## Effect of lipopolysaccharide on the conditioned medium of ovine amniotic epithelial cells

Amniotic epithelial cells from mid-gestation sheep amnion were exposed to 1 µg/ml bacterial lipopolysaccharide (LPS) for 1 hour to mimic inflammation. The cells were then washed and left to condition fresh serum-free medium for 24 hours. Untreated cells handled the same way served as the comparison. LPS acts through the TLR4 receptor to switch on NF-κB-driven inflammatory genes.

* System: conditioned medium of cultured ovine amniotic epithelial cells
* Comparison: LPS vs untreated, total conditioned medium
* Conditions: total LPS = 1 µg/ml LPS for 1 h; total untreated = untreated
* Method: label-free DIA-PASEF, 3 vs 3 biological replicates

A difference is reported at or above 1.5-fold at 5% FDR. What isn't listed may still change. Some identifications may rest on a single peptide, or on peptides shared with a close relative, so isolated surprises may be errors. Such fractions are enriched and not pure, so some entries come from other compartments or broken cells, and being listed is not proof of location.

Of 2249 proteins tested, 2 were higher and none lower in “total LPS” than in “total untreated”.

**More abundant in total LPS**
Growth-regulated alpha protein (CXCL1): 4.3-fold, 3/3 agree; C-X-C motif chemokine (JEQ12_017508): 3.9-fold, 3/3 agree.

Both proteins that rose with LPS are CXC chemokines, one of them CXCL1, a neutrophil-attracting chemokine that NF-κB signalling typically induces.